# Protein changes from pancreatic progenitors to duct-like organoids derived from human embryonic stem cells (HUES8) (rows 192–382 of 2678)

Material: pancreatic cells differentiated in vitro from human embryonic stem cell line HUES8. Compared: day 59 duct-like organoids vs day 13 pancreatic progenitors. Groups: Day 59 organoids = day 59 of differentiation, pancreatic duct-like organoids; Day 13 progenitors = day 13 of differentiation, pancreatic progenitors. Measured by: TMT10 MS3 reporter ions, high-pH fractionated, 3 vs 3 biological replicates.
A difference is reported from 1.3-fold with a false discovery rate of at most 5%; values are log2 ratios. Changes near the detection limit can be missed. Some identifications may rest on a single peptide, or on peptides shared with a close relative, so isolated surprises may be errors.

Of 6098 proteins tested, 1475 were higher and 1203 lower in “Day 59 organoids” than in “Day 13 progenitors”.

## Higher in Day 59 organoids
gene,protein_id,name,log2_fold_change,consistent_replicates
GDA,Q9Y2T3,Guanine deaminase,+2.2,3/3
PAG1,Q9NWQ8,Phosphoprotein associated with glycosphingolipid-enriched microdomains 1,+2.2,3/3
PRKCA,P17252,Protein kinase C alpha type,+2.2,3/3
EPHX2,P34913,Bifunctional epoxide hydrolase 2,+2.1,3/3
RAB27B,O00194,Ras-related protein Rab-27B,+2.1,3/3
PKIB,Q9C010,cAMP-dependent protein kinase inhibitor beta,+2.1,3/3
OAS1,P00973,2'-5'-oligoadenylate synthase 1,+2.1,3/3
ERP27,Q96DN0,Endoplasmic reticulum resident protein 27,+2.1,3/3
MGLL,Q99685,Monoglyceride lipase,+2.1,3/3
HPGD,P15428,15-hydroxyprostaglandin dehydrogenase [NAD(+)],+2.1,3/3
ACY1,Q03154,Aminoacylase-1,+2.0,3/3
UGT8,Q16880,2-hydroxyacylsphingosine 1-beta-galactosyltransferase,+2.0,3/3
PYCR1,P32322,"Pyrroline-5-carboxylate reductase 1, mitochondrial",+2.0,3/3
IL18,Q14116,Interleukin-18,+2.0,3/3
CTSH,P09668,Pro-cathepsin H,+2.0,3/3
LMO7,Q8WWI1,LIM domain only protein 7,+2.0,3/3
NBEAL1,Q6ZS30,Neurobeachin-like protein 1,+2.0,3/3
C19orf66,C19orf66,,+2.0,3/3
HNMT,P50135,Histamine N-methyltransferase,+2.0,3/3
SFN,P31947,14-3-3 protein sigma,+2.0,3/3
BLVRB,P30043,Flavin reductase (NADPH),+2.0,3/3
DSG3,P32926,Desmoglein-3,+2.0,3/3
ACSF2,Q96CM8,"Medium-chain acyl-CoA ligase ACSF2, mitochondrial",+1.9,3/3
INPP1,P49441,Inositol polyphosphate 1-phosphatase,+1.9,3/3
ANXA4,P09525,Annexin A4,+1.9,3/3
IRS2,Q9Y4H2,Insulin receptor substrate 2,+1.9,3/3
ACE2,Q9BYF1,Angiotensin-converting enzyme 2,+1.9,3/3
LDLR,P01130,Low-density lipoprotein receptor,+1.9,3/3
PCK2,Q16822,"Phosphoenolpyruvate carboxykinase [GTP], mitochondrial",+1.9,3/3
SCGN,O76038,Secretagogin,+1.9,3/3
ANXA9,O76027,Annexin A9,+1.8,3/3
RBM47,A0AV96,RNA-binding protein 47,+1.8,3/3
FBP1,P09467,"Fructose-1,6-bisphosphatase 1",+1.8,3/3
CMBL,Q96DG6,Carboxymethylenebutenolidase homolog,+1.8,3/3
GAP43,P17677,Neuromodulin,+1.8,3/3
HSD17B11,Q8NBQ5,Estradiol 17-beta-dehydrogenase 11,+1.8,3/3
PLEKHA6,Q9Y2H5,Pleckstrin homology domain-containing family A member 6,+1.8,3/3
ETHE1,O95571,"Persulfide dioxygenase ETHE1, mitochondrial",+1.8,3/3
DTX3L,Q8TDB6,E3 ubiquitin-protein ligase DTX3L,+1.8,3/3
TST,Q16762,Thiosulfate sulfurtransferase,+1.8,3/3
TRAPPC1,Q9Y5R8,Trafficking protein particle complex subunit 1,+1.8,3/3
PRKCD,Q05655,Protein kinase C delta type,+1.8,3/3
ZBTB7A,O95365,Zinc finger and BTB domain-containing protein 7A,+1.8,3/3
EHD2,Q9NZN4,EH domain-containing protein 2,+1.8,3/3
CYP2S1,Q96SQ9,Cytochrome P450 2S1,+1.8,3/3
GPD1L,Q8N335,Glycerol-3-phosphate dehydrogenase 1-like protein,+1.8,3/3
MGST1,P10620,Microsomal glutathione S-transferase 1,+1.8,3/3
AIM1L,AIM1L,,+1.7,3/3
ACADVL,P49748,"Very long-chain specific acyl-CoA dehydrogenase, mitochondrial",+1.7,3/3
STXBP5,Q5T5C0,Syntaxin-binding protein 5,+1.7,3/3
SDF2L1,Q9HCN8,Stromal cell-derived factor 2-like protein 1,+1.7,3/3
SUCLG2,Q96I99,"Succinate--CoA ligase [GDP-forming] subunit beta, mitochondrial",+1.7,3/3
CD63,P08962,CD63 antigen,+1.7,3/3
ECH1,Q13011,"Delta(3,5)-Delta(2,4)-dienoyl-CoA isomerase, mitochondrial",+1.7,3/3
SQSTM1,Q13501,Sequestosome-1,+1.7,3/3
CD9,P21926,CD9 antigen,+1.7,3/3
TBCK,Q8TEA7,TBC domain-containing protein kinase-like protein,+1.7,3/3
RDH11,Q8TC12,Retinol dehydrogenase 11,+1.7,3/3
NEDD4,P46934,E3 ubiquitin-protein ligase NEDD4,+1.7,3/3
SLC1A5,Q15758,Neutral amino acid transporter B(0),+1.7,3/3
RDH13,Q8NBN7,Retinol dehydrogenase 13,+1.7,3/3
SYNPO,Q8N3V7,Synaptopodin,+1.7,3/3
CRYL1,Q9Y2S2,Lambda-crystallin homolog,+1.7,3/3
SERPINB1,P30740,Leukocyte elastase inhibitor,+1.7,3/3
PTTG1IP,P53801,Pituitary tumor-transforming gene 1 protein-interacting protein,+1.7,3/3
PIR,O00625,Pirin,+1.7,3/3
TESC,Q96BS2,Calcineurin B homologous protein 3,+1.6,3/3
ADAP1,O75689,Arf-GAP with dual PH domain-containing protein 1,+1.6,3/3
L1TD1,Q5T7N2,LINE-1 type transposase domain-containing protein 1,+1.6,3/3
STARD10,Q9Y365,START domain-containing protein 10,+1.6,3/3
CBR4,Q8N4T8,3-oxoacyl-[acyl-carrier-protein] reductase,+1.6,3/3
GSTM3,P21266,Glutathione S-transferase Mu 3,+1.6,3/3
VIL1,P09327,Villin-1,+1.6,3/3
MBNL1,Q9NR56,Muscleblind-like protein 1,+1.6,3/3
ETFDH,Q16134,"Electron transfer flavoprotein-ubiquinone oxidoreductase, mitochondrial",+1.6,3/3
DHRS11,Q6UWP2,Dehydrogenase/reductase SDR family member 11,+1.6,3/3
GALK2,Q01415,N-acetylgalactosamine kinase,+1.6,3/3
MOSPD2,Q8NHP6,Motile sperm domain-containing protein 2,+1.6,3/3
HSD17B8,Q92506,(3R)-3-hydroxyacyl-CoA dehydrogenase,+1.6,3/3
TFF1,P04155,Trefoil factor 1,+1.6,3/3
S100A16,Q96FQ6,Protein S100-A16,+1.6,3/3
CA2,P00918,Carbonic anhydrase 2,+1.5,3/3
EPS8L2,Q9H6S3,Epidermal growth factor receptor kinase substrate 8-like protein 2,+1.5,3/3
ABHD14B,Q96IU4,Putative protein-lysine deacylase ABHD14B,+1.5,3/3
ALDOC,P09972,Fructose-bisphosphate aldolase C,+1.5,3/3
ABAT,P80404,"4-aminobutyrate aminotransferase, mitochondrial",+1.5,3/3
EFNB2,P52799,Ephrin-B2,+1.5,3/3
PLS1,Q14651,Plastin-1,+1.5,3/3
ATL3,Q6DD88,Atlastin-3,+1.5,3/3
SEC14L2,O76054,SEC14-like protein 2,+1.5,3/3
CLU,P10909,Clusterin,+1.5,3/3
ACOX1,Q15067,Peroxisomal acyl-coenzyme A oxidase 1,+1.5,3/3
GALNT3,Q14435,Polypeptide N-acetylgalactosaminyltransferase 3,+1.5,3/3
SH2D4A,Q9H788,SH2 domain-containing protein 4A,+1.5,3/3
GSTK1,Q9Y2Q3,Glutathione S-transferase kappa 1,+1.5,3/3

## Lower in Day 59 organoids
symbol,protein_id,name,log2_fold_change,consistent_replicates
WDR34,WDR34,,-1.3,3/3
PGM2L1,Q6PCE3,"Glucose 1,6-bisphosphate synthase",-1.3,3/3
PMS1,P54277,PMS1 protein homolog 1,-1.3,3/3
CENPV,Q7Z7K6,Centromere protein V,-1.3,3/3
FANCD2,Q9BXW9,Fanconi anemia group D2 protein,-1.3,3/3
PLXNA1,Q9UIW2,Plexin-A1,-1.3,3/3
STMN1,P16949,Stathmin,-1.3,3/3
DNM1,Q05193,Dynamin-1,-1.3,3/3
TPM1,P09493,Tropomyosin alpha-1 chain,-1.3,3/3
CKAP2,Q8WWK9,Cytoskeleton-associated protein 2,-1.3,3/3
DLGAP5,Q15398,Disks large-associated protein 5,-1.3,3/3
CNN3,Q15417,Calponin-3,-1.3,3/3
GSG2,GSG2,,-1.3,3/3
SEPTIN3,Q9UH03,Neuronal-specific septin-3,-1.3,3/3
SORBS1,Q9BX66,Sorbin and SH3 domain-containing protein 1,-1.3,3/3
CTSC,P53634,Dipeptidyl peptidase 1,-1.3,3/3
TUBB2A,Q13885,Tubulin beta-2A chain,-1.3,3/3
CCNB1,P14635,G2/mitotic-specific cyclin-B1,-1.3,3/3
KIF15,Q9NS87,Kinesin-like protein KIF15,-1.3,3/3
AURKB,Q96GD4,Aurora kinase B,-1.3,3/3
HIST1H2BL,HIST1H2BL,,-1.3,3/3
KCTD15,Q96SI1,BTB/POZ domain-containing protein KCTD15,-1.3,3/3
SPAG5,Q96R06,Sperm-associated antigen 5,-1.3,3/3
ELMO1,Q92556,Engulfment and cell motility protein 1,-1.3,3/3
AMOT,Q4VCS5,Angiomotin,-1.2,3/3
FSD1,Q9BTV5,Fibronectin type III and SPRY domain-containing protein 1,-1.2,3/3
MAP1B,P46821,Microtubule-associated protein 1B,-1.2,3/3
HMMR,O75330,Hyaluronan mediated motility receptor,-1.2,3/3
PLD3,Q8IV08,5'-3' exonuclease PLD3,-1.2,3/3
GINS4,Q9BRT9,DNA replication complex GINS protein SLD5,-1.2,3/3
PRKAR2B,P31323,cAMP-dependent protein kinase type II-beta regulatory subunit,-1.2,3/3
ALPK3,Q96L96,Alpha-protein kinase 3,-1.2,3/3
C12orf45,C12orf45,,-1.2,3/3
MEIS1,O00470,Homeobox protein Meis1,-1.2,3/3
CENPF,P49454,Centromere protein F,-1.2,3/3
MICAL1,Q8TDZ2,[F-actin]-monooxygenase MICAL1,-1.2,3/3
SSBP3,Q9BWW4,Single-stranded DNA-binding protein 3,-1.2,3/3
CDKN1C,P49918,Cyclin-dependent kinase inhibitor 1C,-1.2,3/3
PAPSS1,O43252,Bifunctional 3'-phosphoadenosine 5'-phosphosulfate synthase 1,-1.2,3/3
HDAC7,Q8WUI4,Histone deacetylase 7,-1.2,3/3
SLC4A4,Q9Y6R1,Electrogenic sodium bicarbonate cotransporter 1,-1.2,3/3
QDPR,P09417,Dihydropteridine reductase,-1.2,3/3
CETN3,O15182,Centrin-3,-1.2,3/3
CTNND2,Q9UQB3,Catenin delta-2,-1.2,3/3
NASP,P49321,Nuclear autoantigenic sperm protein,-1.2,3/3
NUDT11,Q96G61,Diphosphoinositol polyphosphate phosphohydrolase 3-beta,-1.2,3/3
MKI67,P46013,Proliferation marker protein Ki-67,-1.2,3/3
SUMO2,P61956,Small ubiquitin-related modifier 2,-1.2,3/3
KIF2C,Q99661,Kinesin-like protein KIF2C,-1.2,3/3
MDC1,Q14676,Mediator of DNA damage checkpoint protein 1,-1.2,3/3
FN1,P02751,Fibronectin,-1.2,3/3
TACC3,Q9Y6A5,Transforming acidic coiled-coil-containing protein 3,-1.2,3/3
CADM4,Q8NFZ8,Cell adhesion molecule 4,-1.2,3/3
CTSZ,Q9UBR2,Cathepsin Z,-1.1,3/3
CAP2,P40123,Adenylyl cyclase-associated protein 2,-1.1,3/3
TUBB4A,P04350,Tubulin beta-4A chain,-1.1,3/3
PBK,Q96KB5,Lymphokine-activated killer T-cell-originated protein kinase,-1.1,3/3
TMOD1,P28289,Tropomodulin-1,-1.1,3/3
MCM2,P49736,DNA replication licensing factor MCM2,-1.1,3/3
SHROOM3,Q8TF72,Protein Shroom3,-1.1,3/3
MASTL,Q96GX5,Serine/threonine-protein kinase greatwall,-1.1,3/3
VWA5A,O00534,von Willebrand factor A domain-containing protein 5A,-1.1,3/3
LUC7L,Q9NQ29,Putative RNA-binding protein Luc7-like 1,-1.1,3/3
PRIM2,P49643,DNA primase large subunit,-1.1,3/3
KIF4A,O95239,Chromosome-associated kinesin KIF4A,-1.1,3/3
AP1S2,P56377,AP-1 complex subunit sigma-2,-1.1,3/3
USP11,P51784,Ubiquitin carboxyl-terminal hydrolase 11,-1.1,3/3
NOVA1,P51513,RNA-binding protein Nova-1,-1.1,3/3
PCNA,P12004,Proliferating cell nuclear antigen,-1.1,3/3
SALL4,Q9UJQ4,Sal-like protein 4,-1.1,3/3
SOX9,P48436,Transcription factor SOX-9,-1.1,3/3
RRM1,P23921,Ribonucleoside-diphosphate reductase large subunit,-1.1,3/3
INCENP,Q9NQS7,Inner centromere protein,-1.1,3/3
KPNA2,P52292,Importin subunit alpha-1,-1.1,3/3
CER1,O95813,Cerberus,-1.1,3/3
PRIM1,P49642,DNA primase small subunit,-1.1,3/3
UBE2C,O00762,Ubiquitin-conjugating enzyme E2 C,-1.1,3/3
BCAM,P50895,Basal cell adhesion molecule,-1.1,3/3
MTF2,Q9Y483,Metal-response element-binding transcription factor 2,-1.1,3/3
GINS3,Q9BRX5,DNA replication complex GINS protein PSF3,-1.1,3/3
GINS1,Q14691,DNA replication complex GINS protein PSF1,-1.1,3/3
SESTD1,Q86VW0,SEC14 domain and spectrin repeat-containing protein 1,-1.1,3/3
MIS18A,Q9NYP9,Protein Mis18-alpha,-1.1,3/3
ARID3B,Q8IVW6,AT-rich interactive domain-containing protein 3B,-1.1,3/3
TUBB3,Q13509,Tubulin beta-3 chain,-1.1,3/3
COL5A1,P20908,Collagen alpha-1(V) chain,-1.1,3/3
CKS2,P33552,Cyclin-dependent kinases regulatory subunit 2,-1.1,3/3
RIC8B,Q9NVN3,Chaperone Ric-8B,-1.1,3/3
MCM6,Q14566,DNA replication licensing factor MCM6,-1.1,3/3
CNNM2,Q9H8M5,Metal transporter CNNM2,-1.1,3/3
CYP27A1,Q02318,"Sterol 26-hydroxylase, mitochondrial",-1.1,3/3
LUZP1,Q86V48,Leucine zipper protein 1,-1.1,3/3
MCM4,P33991,DNA replication licensing factor MCM4,-1.1,3/3
MCM3,P25205,DNA replication licensing factor MCM3,-1.1,3/3
TBC1D13,Q9NVG8,TBC1 domain family member 13,-1.1,3/3
DYNC2H1,Q8NCM8,Cytoplasmic dynein 2 heavy chain 1,-1.1,3/3